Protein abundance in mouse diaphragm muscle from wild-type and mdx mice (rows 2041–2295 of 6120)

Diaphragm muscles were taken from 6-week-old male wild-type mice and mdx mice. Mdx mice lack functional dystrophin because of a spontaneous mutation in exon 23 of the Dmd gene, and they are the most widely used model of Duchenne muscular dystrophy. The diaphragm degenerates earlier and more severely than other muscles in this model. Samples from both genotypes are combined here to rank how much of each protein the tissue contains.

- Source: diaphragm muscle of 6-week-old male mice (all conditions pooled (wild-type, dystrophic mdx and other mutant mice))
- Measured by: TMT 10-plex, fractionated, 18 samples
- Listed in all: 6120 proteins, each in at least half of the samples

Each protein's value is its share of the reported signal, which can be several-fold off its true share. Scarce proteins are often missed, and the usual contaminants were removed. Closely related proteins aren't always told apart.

Kank3 (KN motif and ankyrin repeat domain-containing protein 3): 88 ppm; Srsf4 (Serine/arginine-rich splicing factor 4): 88 ppm; Api5 (Apoptosis inhibitor 5): 88 ppm; Vps28 (Vacuolar protein sorting-associated protein 28 homolog): 88 ppm; Dhrs7 (Dehydrogenase/reductase SDR family member 7): 88 ppm; Gna13 (Guanine nucleotide-binding protein subunit alpha-13): 87 ppm; Sun1 (SUN domain-containing protein 1): 87 ppm; Nqo1 (NAD(P)H dehydrogenase [quinone] 1): 87 ppm; Camk2g (Calcium/calmodulin-dependent protein kinase type II subunit gamma): 87 ppm; Clic5 (Chloride intracellular channel protein 5): 87 ppm; Psme3ip1 (PSME3-interacting protein): 87 ppm; Cyp20a1 (Cytochrome P450 20A1): 87 ppm; Hcls1 (Hematopoietic lineage cell-specific protein): 87 ppm; Naa50 (N-alpha-acetyltransferase 50): 87 ppm.
Nmral1 (NmrA-like family domain-containing protein 1): 87 ppm; Dhodh (Dihydroorotate dehydrogenase (quinone), mitochondrial): 87 ppm; Psmd8 (26S proteasome non-ATPase regulatory subunit 8): 87 ppm; Top3b (DNA topoisomerase 3-beta-1): 87 ppm; Arf6 (ADP-ribosylation factor 6): 87 ppm; Mtm1 (Myotubularin): 87 ppm; Gstt1 (Glutathione S-transferase theta-1): 86 ppm; Crot (Peroxisomal carnitine O-octanoyltransferase): 86 ppm; Efemp1 (EGF-containing fibulin-like extracellular matrix protein 1): 86 ppm; Slc30a9 (Proton-coupled zinc antiporter SLC30A9, mitochondrial): 86 ppm; Hdhd5 (Haloacid dehalogenase-like hydrolase domain-containing 5): 86 ppm; Pcna (Proliferating cell nuclear antigen): 86 ppm; Parva (Alpha-parvin): 86 ppm; Fhl2 (Four and a half LIM domains protein 2): 86 ppm.
Uqcc1 (Ubiquinol-cytochrome c reductase complex assembly factor 1): 86 ppm; Tiprl (TIP41-like protein): 86 ppm; Rdh14 (Retinol dehydrogenase 14): 86 ppm; Rtn2 (Reticulon-2): 86 ppm; Napg (Gamma-soluble NSF attachment protein): 86 ppm; Itgb1bp2 (Integrin beta-1-binding protein 2): 86 ppm; Rdh13 (Retinol dehydrogenase 13): 86 ppm; Bckdhb (2-oxoisovalerate dehydrogenase subunit beta, mitochondrial): 85 ppm; Fbl (rRNA 2'-O-methyltransferase fibrillarin): 85 ppm; Ythdf3 (YTH domain-containing family protein 3): 85 ppm; Fmnl3 (Formin-like protein 3): 85 ppm; Ptpa (Serine/threonine-protein phosphatase 2A activator): 85 ppm; Nmt1 (Glycylpeptide N-tetradecanoyltransferase 1): 85 ppm; Ecm1 (Extracellular matrix protein 1): 85 ppm.
Nudt5 (ADP-sugar pyrophosphatase): 85 ppm; Mrpl19 (Large ribosomal subunit protein bL19m): 85 ppm; Snrpa (U1 small nuclear ribonucleoprotein A): 85 ppm; Ddah2 (Putative hydrolase DDAH2): 85 ppm; Preb (Guanine nucleotide-exchange factor SEC12): 85 ppm; Fxr2 (RNA-binding protein FXR2): 85 ppm; Qrsl1 (Glutamyl-tRNA(Gln) amidotransferase subunit A, mitochondrial): 85 ppm; Fundc2 (FUN14 domain-containing protein 2): 85 ppm; Apoc1 (Apolipoprotein C-I): 85 ppm; Arpc1a (Actin-related protein 2/3 complex subunit 1A): 85 ppm; Mogs (Mannosyl-oligosaccharide glucosidase): 85 ppm; Coro6 (Coronin-6): 85 ppm; Ate1 (Arginyl-tRNA--protein transferase 1): 85 ppm; Dnajc25 (DnaJ homolog subfamily C member 25): 85 ppm.
Dctn4 (Dynactin subunit 4): 84 ppm; Gorasp2 (Golgi reassembly-stacking protein 2): 84 ppm; Pald1 (Paladin): 84 ppm; Uchl5 (Ubiquitin carboxyl-terminal hydrolase isozyme L5): 84 ppm; Nup210 (Nuclear pore membrane glycoprotein 210): 84 ppm; Rpl15 (Large ribosomal subunit protein eL15): 84 ppm; Naga (Alpha-N-acetylgalactosaminidase): 84 ppm; Gpc4 (Glypican-4): 84 ppm; Adipoq (Adiponectin): 84 ppm; Myorg (Myogenesis-regulating glycosidase): 84 ppm; Ppp6c (Serine/threonine-protein phosphatase 6 catalytic subunit): 84 ppm; Atp5f1e (ATP synthase F(1) complex subunit epsilon, mitochondrial): 84 ppm; Coa7 (Cytochrome c oxidase assembly factor 7): 84 ppm; Psmd5 (26S proteasome non-ATPase regulatory subunit 5): 84 ppm.
Snx27 (Sorting nexin-27): 84 ppm; Rps18 (Small ribosomal subunit protein uS13): 84 ppm; Mbp (Myelin basic protein): 84 ppm; Cd151 (CD151 antigen): 83 ppm; Cpsf2 (Cleavage and polyadenylation specificity factor subunit 2): 83 ppm; Mrpl39 (Large ribosomal subunit protein mL39): 83 ppm; Diaph2 (Protein diaphanous homolog 2): 83 ppm; Psmb4 (Proteasome subunit beta type-4): 83 ppm; Mcm3 (DNA replication licensing factor MCM3): 83 ppm; Cmas (N-acylneuraminate cytidylyltransferase): 83 ppm; Rpl18 (Large ribosomal subunit protein eL18): 83 ppm; Mtif2 (Translation initiation factor IF-2, mitochondrial): 83 ppm; Srsf2 (Serine/arginine-rich splicing factor 2): 83 ppm; Lamp1 (Lysosome-associated membrane glycoprotein 1): 83 ppm.
Pter (N-acetyltaurine hydrolase): 83 ppm; Gnb2 (Guanine nucleotide-binding protein G(I)/G(S)/G(T) subunit beta-2): 83 ppm; Mavs (Mitochondrial antiviral-signaling protein): 83 ppm; Stmn1 (Stathmin): 83 ppm; Tm9sf3 (Transmembrane 9 superfamily member 3): 82 ppm; Tra2b (Transformer-2 protein homolog beta): 82 ppm; Nek9 (Serine/threonine-protein kinase Nek9): 82 ppm; Coasy (Bifunctional coenzyme A synthase): 82 ppm; Irgm1 (Immunity-related GTPase family M protein 1): 82 ppm; Ppp1r2 (Protein phosphatase inhibitor 2): 82 ppm; Armc6 (Armadillo repeat-containing protein 6): 82 ppm; Rnf20 (E3 ubiquitin-protein ligase BRE1A): 82 ppm; Arl8a (ADP-ribosylation factor-like protein 8A): 82 ppm; Gclc (Glutamate--cysteine ligase catalytic subunit): 82 ppm.
Fdxr (NADPH:adrenodoxin oxidoreductase, mitochondrial): 82 ppm; Fdps (Farnesyl pyrophosphate synthase): 82 ppm; Ccdc43 (Coiled-coil domain-containing protein 43): 81 ppm; Sparcl1 (SPARC-like protein 1): 81 ppm; Acox3 (Peroxisomal acyl-coenzyme A oxidase 3): 81 ppm; Col18a1 (Collagen alpha-1(XVIII) chain): 81 ppm; Get3 (ATPase GET3): 81 ppm; Cnn3 (Calponin-3): 81 ppm; Mrps33 (Small ribosomal subunit protein mS33): 81 ppm; Rbm17 (Splicing factor 45): 81 ppm; Rps26 (Small ribosomal subunit protein eS26): 81 ppm; Odr4 (Protein odr-4 homolog): 81 ppm; Mcm6 (DNA replication licensing factor MCM6): 81 ppm; Arl1 (ADP-ribosylation factor-like protein 1): 81 ppm.
Cobl (Protein cordon-bleu): 81 ppm; Dnm1 (Dynamin-1): 81 ppm; Pdgfrb (Platelet-derived growth factor receptor beta): 80 ppm; Ndufaf5 (Arginine-hydroxylase NDUFAF5, mitochondrial): 80 ppm; Ptp4a2 (Protein tyrosine phosphatase type IVA 2): 80 ppm; Gnpda1 (Glucosamine-6-phosphate deaminase 1): 80 ppm; Zng1 (Zinc-regulated GTPase metalloprotein activator 1): 80 ppm; Iqgap2 (Ras GTPase-activating-like protein IQGAP2): 80 ppm; Abraxas2 (BRISC complex subunit Abraxas 2): 80 ppm; Man2b1 (Lysosomal alpha-mannosidase): 80 ppm; Luzp1 (Leucine zipper protein 1): 80 ppm; Rnmt (mRNA cap guanine-N(7) methyltransferase): 80 ppm; Washc4 (WASH complex subunit 4): 80 ppm; Xrcc6 (X-ray repair cross-complementing protein 6): 80 ppm.
Lsp1 (Lymphocyte-specific protein 1): 80 ppm; Cops7a (COP9 signalosome complex subunit 7a): 80 ppm; Rpl27 (Large ribosomal subunit protein eL27): 80 ppm; Rftn1 (Raftlin): 80 ppm; Cox7b (Cytochrome c oxidase subunit 7B, mitochondrial): 80 ppm; Sorbs3 (Vinexin): 80 ppm; Ppic (Peptidyl-prolyl cis-trans isomerase C): 80 ppm; Zfr (Zinc finger RNA-binding protein): 79 ppm; Mpc2 (Mitochondrial pyruvate carrier 2): 79 ppm; Rasip1 (Ras-interacting protein 1): 79 ppm; Rtf1 (RNA polymerase-associated protein RTF1 homolog): 79 ppm; Acot7 (Cytosolic acyl coenzyme A thioester hydrolase): 79 ppm; Dsg4/Dsg3 (Desmoglein-4): 79 ppm; Rexo2 (Oligoribonuclease, mitochondrial): 79 ppm.
App (Amyloid-beta precursor protein): 79 ppm; Atpaf2 (ATP synthase mitochondrial F1 complex assembly factor 2): 79 ppm; Aarsd1 (Alanyl-tRNA editing protein Aarsd1): 79 ppm; Azgp1 (Zinc-alpha-2-glycoprotein): 79 ppm; Srm (Spermidine synthase): 79 ppm; Mtres1 (Mitochondrial transcription rescue factor 1): 79 ppm; Mmaa (Methylmalonic aciduria type A homolog, mitochondrial): 79 ppm; Hnrnpll (Heterogeneous nuclear ribonucleoprotein L-like): 79 ppm; Cyth1 (Cytohesin-1): 79 ppm; Rpl14 (Large ribosomal subunit protein eL14): 79 ppm; Gfer (FAD-linked sulfhydryl oxidase ALR): 79 ppm; Abra (Actin-binding Rho-activating protein): 78 ppm; Aprt (Adenine phosphoribosyltransferase): 78 ppm; Gna11 (Guanine nucleotide-binding protein subunit alpha-11): 78 ppm.
Adss2 (Adenylosuccinate synthetase isozyme 2): 78 ppm; Bckdk (Branched-chain alpha-ketoacid dehydrogenase kinase): 78 ppm; Tsn (Translin): 78 ppm; Zmpste24 (CAAX prenyl protease 1 homolog): 78 ppm; Smc2 (Structural maintenance of chromosomes protein 2): 78 ppm; Sirt5 (NAD-dependent protein deacylase sirtuin-5, mitochondrial): 78 ppm; Mrpl38 (Large ribosomal subunit protein mL38): 78 ppm; Samd9l (Sterile alpha motif domain-containing protein 9-like): 78 ppm; Prrc1 (Protein PRRC1): 78 ppm; Fetub (Fetuin-B): 78 ppm; Mrps7 (Small ribosomal subunit protein uS7m): 78 ppm; Tbc1d15 (TBC1 domain family member 15): 78 ppm; Pkn1 (Serine/threonine-protein kinase N1): 78 ppm; Kctd12 (BTB/POZ domain-containing protein KCTD12): 78 ppm.
Ecsit (Evolutionarily conserved signaling intermediate in Toll pathway, mitochondrial): 78 ppm; Lrrc57 (Leucine-rich repeat-containing protein 57): 78 ppm; Rbm8a (RNA-binding protein 8A): 78 ppm; Rhot2 (Mitochondrial Rho GTPase 2): 78 ppm; Rpl19 (Large ribosomal subunit protein eL19): 78 ppm; Actl6a (Actin-like protein 6A): 78 ppm; Hrg (Histidine-rich glycoprotein): 78 ppm; Adh1 (Alcohol dehydrogenase 1): 78 ppm; Ranbp3 (Ran-binding protein 3): 78 ppm; Osbpl8 (Oxysterol-binding protein-related protein 8): 78 ppm; Pml (Protein PML): 78 ppm; Pgrmc2 (Membrane-associated progesterone receptor component 2): 77 ppm; Aldh3a2 (Aldehyde dehydrogenase family 3 member A2): 77 ppm; Rnf123 (E3 ubiquitin-protein ligase RNF123): 77 ppm.
Cmpk2 (UMP-CMP kinase 2, mitochondrial): 77 ppm; Stxbp1 (Syntaxin-binding protein 1): 77 ppm; Mrpl12 (Large ribosomal subunit protein bL12m): 77 ppm; Dctn3 (Dynactin subunit 3): 77 ppm; Pex14 (Peroxisomal membrane protein PEX14): 77 ppm; Jak1 (Tyrosine-protein kinase JAK1): 77 ppm; Dhrs1 (Dehydrogenase/reductase SDR family member 1): 77 ppm; Taok1 (Serine/threonine-protein kinase TAO1): 77 ppm; Sfxn3 (Sideroflexin-3): 76 ppm; Cyb5b (Cytochrome b5 type B): 76 ppm; Ube2k (Ubiquitin-conjugating enzyme E2 K): 76 ppm; Vamp2 (Vesicle-associated membrane protein 2): 76 ppm; Cbr2 (Carbonyl reductase [NADPH] 2): 76 ppm; Opa3 (Optic atrophy 3 protein homolog): 76 ppm.
Emc3 (ER membrane protein complex subunit 3): 76 ppm; Diablo (Diablo IAP-binding mitochondrial protein): 76 ppm; Hsd17b12 (Very-long-chain 3-oxoacyl-CoA reductase): 76 ppm; Slc27a4 (Long-chain fatty acid transport protein 4): 76 ppm; Amacr (Alpha-methylacyl-CoA racemase): 76 ppm; Psmb2 (Proteasome subunit beta type-2): 76 ppm; Mat2b (Methionine adenosyltransferase 2 subunit beta): 76 ppm; Nudt3 (Diphosphoinositol polyphosphate phosphohydrolase 1): 76 ppm; Coa3 (Cytochrome c oxidase assembly factor 3 homolog, mitochondrial): 76 ppm; Apoc3 (Apolipoprotein C-III): 76 ppm; Pfn2 (Profilin-2): 76 ppm; Mecr (Enoyl-[acyl-carrier-protein] reductase, mitochondrial): 76 ppm; Srsf6 (Serine/arginine-rich splicing factor 6): 76 ppm; Smarce1 (SWI/SNF-related matrix-associated actin-dependent regulator of chromatin subfamily E member 1): 76 ppm.
Spcs2 (Signal peptidase complex subunit 2): 76 ppm; Mlip (Muscular LMNA-interacting protein): 76 ppm; Mrpl13 (Large ribosomal subunit protein uL13m): 76 ppm; Ubxn6 (UBX domain-containing protein 6): 76 ppm; Tnpo3 (Transportin-3): 76 ppm; Ybx3 (Y-box-binding protein 3): 75 ppm; Fnta (Protein farnesyltransferase/geranylgeranyltransferase type-1 subunit alpha): 75 ppm; Cisd3 (CDGSH iron-sulfur domain-containing protein 3, mitochondrial): 75 ppm; Cobll1 (Cordon-bleu protein-like 1): 75 ppm; Nudt8 (Mitochondrial coenzyme A diphosphatase NUDT8): 75 ppm; Hars2 (Histidine--tRNA ligase, mitochondrial): 75 ppm; Mrpl28 (Large ribosomal subunit protein bL28m): 75 ppm; Pum2 (Pumilio homolog 2): 75 ppm; Nit1 (Deaminated glutathione amidase): 75 ppm.
Lamp2 (Lysosome-associated membrane glycoprotein 2): 75 ppm; Bcs1l (Mitochondrial chaperone BCS1): 75 ppm; Gucy1a1 (Guanylate cyclase soluble subunit alpha-1): 75 ppm; Ppp1cb (Serine/threonine-protein phosphatase PP1-beta catalytic subunit): 75 ppm; Camk1 (Calcium/calmodulin-dependent protein kinase type 1): 75 ppm; Stt3b (Dolichyl-diphosphooligosaccharide--protein glycosyltransferase subunit STT3B): 75 ppm; Pfas (Phosphoribosylformylglycinamidine synthase): 75 ppm; B2m (Beta-2-microglobulin): 75 ppm; Pds5a (Sister chromatid cohesion protein PDS5 homolog A): 75 ppm; Q8VE95 (UPF0598 protein C8orf82 homolog): 75 ppm; Nadk2 (NAD kinase 2, mitochondrial): 75 ppm; Sntb1 (Beta-1-syntrophin): 75 ppm; Ahcyl1 (S-adenosylhomocysteine hydrolase-like protein 1): 75 ppm; Dock7 (Dedicator of cytokinesis protein 7): 75 ppm.
Pgm3 (Phosphoacetylglucosamine mutase): 75 ppm; Hist1h2af (Histone H2A type 1-F): 74 ppm; Timmdc1 (Complex I assembly factor TIMMDC1, mitochondrial): 74 ppm; Mtch2 (Mitochondrial carrier homolog 2): 74 ppm; Nptn (Neuroplastin): 74 ppm; Hdgfl2 (Hepatoma-derived growth factor-related protein 2): 74 ppm; Abhd16a (Phosphatidylserine lipase ABHD16A): 74 ppm; Hsd17b8 ((3R)-3-hydroxyacyl-CoA dehydrogenase): 74 ppm; Homer2 (Homer protein homolog 2): 74 ppm; Mipep (Mitochondrial intermediate peptidase): 74 ppm; Csnk2b (Casein kinase II subunit beta): 74 ppm; Casp8 (Caspase-8): 74 ppm; Ces2c (Acylcarnitine hydrolase): 74 ppm; Srsf7 (Serine/arginine-rich splicing factor 7): 74 ppm.
Gpx3 (Glutathione peroxidase 3): 74 ppm; Setd7 (Histone-lysine N-methyltransferase SETD7): 74 ppm; Xrn2 (5'-3' exoribonuclease 2): 74 ppm.